Title: OJ1136_A10.112 (GMP synthase [glutamine-hydrolyzing]), Oryza sativa [A0A0P0XEC6]

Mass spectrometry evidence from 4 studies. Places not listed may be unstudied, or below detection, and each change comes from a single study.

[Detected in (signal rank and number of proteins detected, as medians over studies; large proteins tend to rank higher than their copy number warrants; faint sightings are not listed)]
  seed	rank 770 of 6000 (1 study)
  seedling	rank 2000 of 4200 (1 study)
  leaf	rank 2800 of 7800 (3 studies, 740 to 3600)